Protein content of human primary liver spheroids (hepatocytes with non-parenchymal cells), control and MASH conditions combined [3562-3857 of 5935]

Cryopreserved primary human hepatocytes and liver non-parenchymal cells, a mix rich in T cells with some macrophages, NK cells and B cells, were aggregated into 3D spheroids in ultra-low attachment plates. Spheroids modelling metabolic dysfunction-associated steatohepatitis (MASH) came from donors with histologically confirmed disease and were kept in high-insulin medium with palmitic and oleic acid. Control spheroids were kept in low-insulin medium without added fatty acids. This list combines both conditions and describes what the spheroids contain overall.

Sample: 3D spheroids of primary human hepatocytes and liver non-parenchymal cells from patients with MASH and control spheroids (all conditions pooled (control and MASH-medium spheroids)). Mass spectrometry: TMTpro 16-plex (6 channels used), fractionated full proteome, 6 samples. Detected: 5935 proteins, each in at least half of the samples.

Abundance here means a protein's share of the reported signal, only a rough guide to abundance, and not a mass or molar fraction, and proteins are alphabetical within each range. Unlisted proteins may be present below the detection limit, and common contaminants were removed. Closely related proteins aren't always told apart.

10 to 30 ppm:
- AAMDC, Mth938 domain-containing protein [Q9H7C9]
- AASDHPPT, L-aminoadipate-semialdehyde dehydrogenase-phosphopantetheinyl transferase [Q9NRN7]
- ABCA8, ABC-type organic anion transporter ABCA8 [O94911]
- ADAM10, Disintegrin and metalloproteinase domain-containing protein 10 [O14672]
- ALG14, UDP-N-acetylglucosamine transferase subunit ALG14 [Q96F25]
- ALOX15B, Polyunsaturated fatty acid lipoxygenase ALOX15B [O15296]
- ALPL, Alkaline phosphatase, tissue-nonspecific isozyme [P05186]
- AMFR, E3 ubiquitin-protein ligase AMFR [Q9UKV5]
- ANKRD17, Ankyrin repeat domain-containing protein 17 [O75179]
- ANO6, Anoctamin-6 [Q4KMQ2]
- ANTXR2, Anthrax toxin receptor 2 [P58335]
- AP1G2, AP-1 complex subunit gamma-like 2 [O75843]
- APIP, Methylthioribulose-1-phosphate dehydratase [Q96GX9]
- APP, Amyloid-beta precursor protein [P05067]
- ARHGAP26, Rho GTPase-activating protein 26 [Q9UNA1]
- ARHGEF40, Rho guanine nucleotide exchange factor 40 [Q8TER5]
- ARID1A, AT-rich interactive domain-containing protein 1A [O14497]
- ARL1, ADP-ribosylation factor-like protein 1 [P40616]
- ARL2, ADP-ribosylation factor-like protein 2 [P36404]
- ARVCF, Splicing regulator ARVCF [O00192]
- ASCC2, Activating signal cointegrator 1 complex subunit 2 [Q9H1I8]
- ATP5PF, ATP synthase peripheral stalk subunit F6, mitochondrial [P18859]
- ATP6V1D, V-type proton ATPase subunit D [Q9Y5K8]
- AUH, Methylglutaconyl-CoA hydratase, mitochondrial [Q13825]
- B4GAT1, Beta-1,4-glucuronyltransferase 1 [O43505]
- BAK1, Bcl-2 homologous antagonist/killer [Q16611]
- BCAS2, Pre-mRNA-splicing factor SPF27 [O75934]
- BECN1, Beclin-1 [Q14457]
- BRAF, Serine/threonine-protein kinase B-raf [P15056]
- BTN2A1, Butyrophilin subfamily 2 member A1 [Q7KYR7]
- C18orf32, UPF0729 protein C18orf32 [Q8TCD1]
- C1QTNF3, Complement C1q tumor necrosis factor-related protein 3 [Q9BXJ4]
- C2, Complement C2 [P06681]
- CD276, CD276 antigen [Q5ZPR3]
- CDC23, Cell division cycle protein 23 homolog [Q9UJX2]
- CEBPA, CCAAT/enhancer-binding protein alpha [P49715]
- CEBPZ, CCAAT/enhancer-binding protein zeta [Q03701]
- CEMIP2, Cell surface hyaluronidase CEMIP2 [Q9UHN6]
- CGREF1, Cell growth regulator with EF hand domain protein 1 [Q99674]
- CHM, Rab proteins geranylgeranyltransferase component A 1 [P24386]
- CHMP2B, Charged multivesicular body protein 2b [Q9UQN3]
- CKB, Creatine kinase B-type [P12277]
- CLNS1A, Methylosome subunit pICln [P54105]
- CNNM3, Metal transporter CNNM3 [Q8NE01]
- COG7, Conserved oligomeric Golgi complex subunit 7 [P83436]
- COL14A1, Collagen alpha-1(XIV) chain [Q05707]
- COMMD3, COMM domain-containing protein 3 [Q9UBI1]
- COQ10B, Coenzyme Q-binding protein COQ10 homolog B, mitochondrial [Q9H8M1]
- CPSF2, Cleavage and polyadenylation specificity factor subunit 2 [Q9P2I0]
- CPSF6, Cleavage and polyadenylation specificity factor subunit 6 [Q16630]
- CPVL, Probable serine carboxypeptidase CPVL [Q9H3G5]
- CRNKL1, Crooked neck-like protein 1 [Q9BZJ0]
- CROCC2, Ciliary rootlet coiled-coil protein 2 [H7BZ55]
- CTIF, CBP80/20-dependent translation initiation factor [O43310]
- CTNNBL1, Beta-catenin-like protein 1 [Q8WYA6]
- CUTC, Copper homeostasis protein cutC homolog [Q9NTM9]
- DAAM1, Disheveled-associated activator of morphogenesis 1 [Q9Y4D1]
- DAGLB, Diacylglycerol lipase-beta [Q8NCG7]
- DAZAP1, DAZ-associated protein 1 [Q96EP5]
- DCTD, Deoxycytidylate deaminase [P32321]
- DDX47, Probable ATP-dependent RNA helicase DDX47 [Q9H0S4]
- DDX54, ATP-dependent RNA helicase DDX54 [Q8TDD1]
- DDX60, Probable ATP-dependent RNA helicase DDX60 [Q8IY21]
- DFFA, DNA fragmentation factor subunit alpha [O00273]
- DHRSX, Polyprenol dehydrogenase [Q8N5I4]
- DIPK2A, Divergent protein kinase domain 2A [Q8NDZ4]
- DIS3, Exosome complex exonuclease RRP44 [Q9Y2L1]
- DNAJC10, DnaJ homolog subfamily C member 10 [Q8IXB1]
- EHBP1L1, EH domain-binding protein 1-like protein 1 [Q8N3D4]
- ELMO1, Engulfment and cell motility protein 1 [Q92556]
- EMC3, ER membrane protein complex subunit 3 [Q9P0I2]
- ENY2, Transcription and mRNA export factor ENY2 [Q9NPA8]
- EVI5, Ecotropic viral integration site 5 protein homolog [O60447]
- EXOC6, Exocyst complex component 6 [Q8TAG9]
- FADS1, Acyl-CoA (8-3)-desaturase [O60427]
- FAM234A, Protein FAM234A [Q9H0X4]
- FAM50A/FAM50B, Protein FAM50A [Q14320]
- FARS2, Phenylalanine--tRNA ligase, mitochondrial [O95363]
- FASTKD2, FAST kinase domain-containing protein 2, mitochondrial [Q9NYY8]
- FHL1, Four and a half LIM domains protein 1 [Q13642]
- FNTB, Protein farnesyltransferase subunit beta [P49356]
- FRRS1, Ferric-chelate reductase 1 [Q6ZNA5]
- FXR2, RNA-binding protein FXR2 [P51116]
- GAR1, H/ACA ribonucleoprotein complex subunit 1 [Q9NY12]
- GCC1, GRIP and coiled-coil domain-containing protein 1 [Q96CN9]
- GIPC1, PDZ domain-containing protein GIPC1 [O14908]
- GIPC2, PDZ domain-containing protein GIPC2 [Q8TF65]
- GLCE, D-glucuronyl C5-epimerase [O94923]
- GLRX5, Glutaredoxin-related protein 5, mitochondrial [Q86SX6]
- GLT8D1, Glycosyltransferase 8 domain-containing protein 1 [Q68CQ7]
- GLYR1, Cytokine-like nuclear factor N-PAC [Q49A26]
- GOLGA1, Golgin subfamily A member 1 [Q92805]
- GPAA1, GPI-anchor transamidase component GPAA1 [O43292]
- GPAT4, Glycerol-3-phosphate acyltransferase 4 [Q86UL3]
- GSTM2, Glutathione S-transferase Mu 2 [P28161]
- GXYLT1, Glucoside xylosyltransferase 1 [Q4G148]
- H1-3, Histone H1.3 [P16402]
- HMGN5, High mobility group nucleosome-binding domain-containing protein 5 [P82970]
- HNRNPH3, Heterogeneous nuclear ribonucleoprotein H3 [P31942]
- HPF1, Histone PARylation factor 1 [Q9NWY4]
- IDUA, Alpha-L-iduronidase [P35475]
- IFI35, Interferon-induced 35 kDa protein [P80217]
- IFIT2, Interferon-induced protein with tetratricopeptide repeats 2 [P09913]
- IFITM3, Interferon-induced transmembrane protein 3 [Q01628]
- IFT27, Intraflagellar transport protein 27 homolog [Q9BW83]
- IK, Protein Red [Q13123]
- INPP1, Inositol polyphosphate 1-phosphatase [P49441]
- INTS13, Integrator complex subunit 13 [Q9NVM9]
- INTS4, Integrator complex subunit 4 [Q96HW7]
- ISCA2, Iron-sulfur cluster assembly 2 homolog, mitochondrial [Q86U28]
- ISCU, Iron-sulfur cluster assembly enzyme ISCU [Q9H1K1]
- ISOC2, Isochorismatase domain-containing protein 2 [Q96AB3]
- ITGA3, Integrin alpha-3 [P26006]
- ITPR1, Inositol 1,4,5-trisphosphate-gated calcium channel ITPR1 [Q14643]
- KIAA2013, Uncharacterized protein KIAA2013 [Q8IYS2]
- KIFBP, KIF-binding protein [Q96EK5]
- KLKB1, Plasma kallikrein [P03952]
- LCMT1, Leucine carboxyl methyltransferase 1 [Q9UIC8]
- LEMD3, Inner nuclear membrane protein Man1 [Q9Y2U8]
- LSM3, U6 snRNA-associated Sm-like protein LSm3 [P62310]
- LYRM7, Complex III assembly factor LYRM7 [Q5U5X0]
- MANEA, Glycoprotein endo-alpha-1,2-mannosidase [Q5SRI9]
- MAP3K20, Mitogen-activated protein kinase kinase kinase 20 [Q9NYL2]
- MAPK9/MAPK10, Mitogen-activated protein kinase 9 [P45984]
- MAPKAPK2, MAP kinase-activated protein kinase 2 [P49137]
- MARCHF5, E3 ubiquitin-protein ligase MARCHF5 [Q9NX47]
- MBOAT7, Membrane-bound acylglycerophosphatidylinositol O-acyltransferase MBOAT7 [Q96N66]
- MDN1, Midasin [Q9NU22]
- METAP1, Methionine aminopeptidase 1 [P53582]
- METTL26, Methyltransferase-like 26 [Q96S19]
- MFAP2, Microfibrillar-associated protein 2 [P55001]
- MICALL1, MICAL-like protein 1 [Q8N3F8]
- MICALL2, MICAL-like protein 2 [Q8IY33]
- MIF4GD, MIF4G domain-containing protein [A9UHW6]
- MINDY1, Ubiquitin carboxyl-terminal hydrolase MINDY-1 [Q8N5J2]
- MMP2, 72 kDa type IV collagenase [P08253]
- MMS19, MMS19 nucleotide excision repair protein homolog [Q96T76]
- MOB1A, MOB kinase activator 1A [Q9H8S9]
- MRPL44, Large ribosomal subunit protein mL44 [Q9H9J2]
- MRPL9, Large ribosomal subunit protein bL9m [Q9BYD2]
- MRPS17, Small ribosomal subunit protein uS17m [Q9Y2R5]
- MSH2, DNA mismatch repair protein Msh2 [P43246]
- MTMR1, Phosphatidylinositol-3-phosphate phosphatase MTMR1 [Q13613]
- MX1, Interferon-induced GTP-binding protein Mx1 [P20591]
- NAT1, Arylamine N-acetyltransferase 1 [P18440]
- NAT8, N-acetyltransferase 8 [Q9UHE5]
- NCBP2, Nuclear cap-binding protein subunit 2 [P52298]
- NDUFA7, NADH dehydrogenase [ubiquinone] 1 alpha subcomplex subunit 7 [O95182]
- NDUFAF6, NADH dehydrogenase (ubiquinone) complex I, assembly factor 6 [Q330K2]
- NDUFB1, NADH dehydrogenase [ubiquinone] 1 beta subcomplex subunit 1 [O75438]
- NF1, Neurofibromin [P21359]
- NFX1, Transcriptional repressor NF-X1 [Q12986]
- NFXL1, NF-X1-type zinc finger protein NFXL1 [Q6ZNB6]
- NGLY1, Peptide-N(4)-(N-acetyl-beta-glucosaminyl)asparagine amidase [Q96IV0]
- NHSL3, NHS-like protein 3 [Q9P206]
- NIPBL, Nipped-B-like protein [Q6KC79]
- NLRX1, NLR family member X1 [Q86UT6]
- NOB1, RNA-binding protein NOB1 [Q9ULX3]
- NOL9, Polynucleotide 5'-hydroxyl-kinase NOL9 [Q5SY16]
- NOP16, Nucleolar protein 16 [Q9Y3C1]
- NOTCH2, Neurogenic locus notch homolog protein 2 [Q04721]
- NPM3, Nucleoplasmin-3 [O75607]
- NUDT21, Cleavage and polyadenylation specificity factor subunit 5 [O43809]
- NUDT8, Mitochondrial coenzyme A diphosphatase NUDT8 [Q8WV74]
- NUFIP2, FMR1-interacting protein NUFIP2 [Q7Z417]
- NUP160, Nuclear pore complex protein Nup160 [Q12769]
- OSBPL11, Oxysterol-binding protein-related protein 11 [Q9BXB4]
- OXR1, Oxidation resistance protein 1 [Q8N573]
- OXSM, 3-oxoacyl-[acyl-carrier-protein] synthase, mitochondrial [Q9NWU1]
- PAFAH1B3, Platelet-activating factor acetylhydrolase IB subunit alpha1 [Q15102]
- PARD3, Partitioning defective 3 homolog [Q8TEW0]
- PARN, Poly(A)-specific ribonuclease PARN [O95453]
- PARP10, Protein mono-ADP-ribosyltransferase PARP10 [Q53GL7]
- PCDH1, Protocadherin-1 [Q08174]
- PDCD10, Programmed cell death protein 10 [Q9BUL8]
- PEX16, Peroxisomal membrane protein PEX16 [Q9Y5Y5]
- PEX26, Peroxisome assembly protein 26 [Q7Z412]
- PEX6, Peroxisomal ATPase PEX6 [Q13608]
- PGGT1B, Geranylgeranyl transferase type-1 subunit beta [P53609]
- PHAX, Phosphorylated adapter RNA export protein [Q9H814]
- PHF6, PHD finger protein 6 [Q8IWS0]
- PIK3C3, Phosphatidylinositol 3-kinase catalytic subunit type 3 [Q8NEB9]
- PIK3R4, Phosphoinositide 3-kinase regulatory subunit 4 [Q99570]
- PKN2, Serine/threonine-protein kinase N2 [Q16513]
- PKP4, Plakophilin-4 [Q99569]
- PLCG2, 1-phosphatidylinositol 4,5-bisphosphate phosphodiesterase gamma-2 [P16885]
- PLGRKT, Plasminogen receptor (KT) [Q9HBL7]
- PLSCR3, Phospholipid scramblase 3 [Q9NRY6]
- PNPLA8, Calcium-independent phospholipase A2-gamma [Q9NP80]
- POFUT1, GDP-fucose protein O-fucosyltransferase 1 [Q9H488]
- POLR2H, DNA-directed RNA polymerases I, II, and III subunit RPABC3 [P52434]
- POP1, Ribonucleases P/MRP protein subunit POP1 [Q99575]
- PPM1F, Protein phosphatase 1F [P49593]
- PPME1, Protein phosphatase methylesterase 1 [Q9Y570]
- PPP1CC, Serine/threonine-protein phosphatase PP1-gamma catalytic subunit [P36873]
- PPP6R3, Serine/threonine-protein phosphatase 6 regulatory subunit 3 [Q5H9R7]
- PRCP, Lysosomal Pro-X carboxypeptidase [P42785]
- PRRC2A, Protein PRRC2A [P48634]
- PSTPIP2, Proline-serine-threonine phosphatase-interacting protein 2 [Q9H939]
- PTDSS2, Phosphatidylserine synthase 2 [Q9BVG9]
- PTPN12, Tyrosine-protein phosphatase non-receptor type 12 [Q05209]
- PXMP4, Peroxisomal membrane protein 4 [Q9Y6I8]
- RABL3, Rab-like protein 3 [Q5HYI8]
- RBBP7, Histone-binding protein RBBP7 [Q16576]
- RBM22, Pre-mRNA-splicing factor RBM22 [Q9NW64]
- RBM28, RNA-binding protein 28 [Q9NW13]
- RBM33, RNA-binding protein 33 [Q96EV2]
- RBPMS, RNA-binding protein with multiple splicing [Q93062]
- RBX1, E3 ubiquitin-protein ligase RBX1 [P62877]
- REEP3, Receptor expression-enhancing protein 3 [Q6NUK4]
- RETREG3, Reticulophagy regulator 3 [Q86VR2]
- RHOT2, Mitochondrial Rho GTPase 2 [Q8IXI1]
- RHPN2/RHPN2P1, Rhophilin-2 [Q8IUC4]
- RIN1, Ras and Rab interactor 1 [Q13671]
- RPP30, Ribonuclease P protein subunit p30 [P78346]
- RWDD1, RWD domain-containing protein 1 [Q9H446]
- S100A14, Protein S100-A14 [Q9HCY8]
- SCPEP1, Retinoid-inducible serine carboxypeptidase [Q9HB40]
- SCRN1, Secernin-1 [Q12765]
- SDAD1, Protein SDA1 homolog [Q9NVU7]
- SEC61G, Protein transport protein Sec61 subunit gamma [P60059]
- SELENOF, Selenoprotein F [O60613]
- SEPTIN10, Septin-10 [Q9P0V9]
- SERINC1, Serine incorporator 1 [Q9NRX5]
- SF3B6, Splicing factor 3B subunit 6 [Q9Y3B4]
- SIDT2, SID1 transmembrane family member 2 [Q8NBJ9]
- SIN3A, Paired amphipathic helix protein Sin3a [Q96ST3]
- SLC10A1, Hepatic sodium/bile acid cotransporter [Q14973]
- SLC22A9, Organic anion transporter 7 [Q8IVM8]
- SLC25A25, Mitochondrial adenyl nucleotide antiporter SLC25A25 [Q6KCM7]
- SLC29A1, Equilibrative nucleoside transporter 1 [Q99808]
- SLC44A1, Choline transporter-like protein 1 [Q8WWI5]
- SMARCD2, SWI/SNF-related matrix-associated actin-dependent regulator of chromatin subfamily D member 2 [Q92925]
- SMG8, Nonsense-mediated mRNA decay factor SMG8 [Q8ND04]
- SMPD4, Sphingomyelin phosphodiesterase 4 [Q9NXE4]
- SNRPF, Small nuclear ribonucleoprotein F [P62306]
- SNTB2, Beta-2-syntrophin [Q13425]
- SNX33, Sorting nexin-33 [Q8WV41]
- SORT1, Sortilin [Q99523]
- SPECC1, Cytospin-B [Q5M775]
- SPRED2, Sprouty-related, EVH1 domain-containing protein 2 [Q7Z698]
- SRP19, Signal recognition particle 19 kDa protein [P09132]
- SRPK1, SRSF protein kinase 1 [Q96SB4]
- SRSF5, Serine/arginine-rich splicing factor 5 [Q13243]
- STAP2, Signal-transducing adaptor protein 2 [Q9UGK3]
- STX16, Syntaxin-16 [O14662]
- SUGP2, SURP and G-patch domain-containing protein 2 [Q8IX01]
- SYNM, Synemin [O15061]
- SZRD1, SUZ RNA-binding domain-containing [Q7Z422]
- TAPBPL, Tapasin-related protein [Q9BX59]
- TBC1D2B, TBC1 domain family member 2B [Q9UPU7]
- TCAF1, TRPM8 channel-associated factor 1 [Q9Y4C2]
- TDRKH, Tudor and KH domain-containing protein [Q9Y2W6]
- THNSL2, Threonine synthase-like 2 [Q86YJ6]
- THUMPD3, tRNA (guanine(6)-N(2))-methyltransferase THUMP3 [Q9BV44]
- TIAL1, Nucleolysin TIAR [Q01085]
- TIMM17B, Mitochondrial import inner membrane translocase subunit Tim17-B [O60830]
- TIMM23/TIMM23B, Mitochondrial import inner membrane translocase subunit Tim23 [O14925]
- TIMM29, Mitochondrial import inner membrane translocase subunit Tim29 [Q9BSF4]
- TIMM8B, Mitochondrial import inner membrane translocase subunit Tim8 B [Q9Y5J9]
- TMCO3, Transmembrane and coiled-coil domain-containing protein 3 [Q6UWJ1]
- TMEM82, Transmembrane protein 82 [A0PJX8]
- TNIP1, TNFAIP3-interacting protein 1 [Q15025]
- TOMM34, Mitochondrial import receptor subunit TOM34 [Q15785]
- TP53RK, EKC/KEOPS complex subunit TP53RK [Q96S44]
- TPST1, Protein-tyrosine sulfotransferase 1 [O60507]
- TRADD, Tumor necrosis factor receptor type 1-associated DEATH domain protein [Q15628]
- TRAF6, TNF receptor-associated factor 6 [Q9Y4K3]
- TRANK1, TPR and ankyrin repeat-containing protein 1 [O15050]
- TRAPPC12, Trafficking protein particle complex subunit 12 [Q8WVT3]
- TRAPPC13, Trafficking protein particle complex subunit 13 [A5PLN9]
- TRAPPC4, Trafficking protein particle complex subunit 4 [Q9Y296]
- TRIO, Triple functional domain protein [O75962]
- TRIP4, Activating signal cointegrator 1 [Q15650]
- TRMT61B, tRNA (adenine(58)-N(1))-methyltransferase, mitochondrial [Q9BVS5]
- TRMU, Mitochondrial tRNA-specific 2-thiouridylase 1 [O75648]
- TTR, Transthyretin [P02766]
- TUT7, Terminal uridylyltransferase 7 [Q5VYS8]
- TXLNG, Gamma-taxilin [Q9NUQ3]
- TXNDC11, Thioredoxin domain-containing protein 11 [Q6PKC3]
- UBA3, NEDD8-activating enzyme E1 catalytic subunit [Q8TBC4]
- UBAC2, Ubiquitin-associated domain-containing protein 2 [Q8NBM4]
- UBE2J1, Ubiquitin-conjugating enzyme E2 J1 [Q9Y385]
- UBE2O, (E3-independent) E2 ubiquitin-conjugating enzyme [Q9C0C9]
- UFC1, Ubiquitin-fold modifier-conjugating enzyme 1 [Q9Y3C8]
- UQCC1, Ubiquinol-cytochrome c reductase complex assembly factor 1 [Q9NVA1]
- USP39, Ubiquitin carboxyl-terminal hydrolase 39 [Q53GS9]
- UTP6, U3 small nucleolar RNA-associated protein 6 homolog [Q9NYH9]
- VARS2, Valine--tRNA ligase, mitochondrial [Q5ST30]
- VKORC1L1, Vitamin K epoxide reductase complex subunit 1-like protein 1 [Q8N0U8]
- WASH3P/WASH2P/WASHC1, Putative WAS protein family homolog 3 [C4AMC7]
- YIPF3, Protein YIPF3 [Q9GZM5]
- YME1L1, ATP-dependent zinc metalloprotease YME1L1 [Q96TA2]
- YTHDC1, YTH domain-containing protein 1 [Q96MU7]
- ZC3H18, Zinc finger CCCH domain-containing protein 18 [Q86VM9]
- ZNF622, Cytoplasmic 60S subunit biogenesis factor ZNF622 [Q969S3]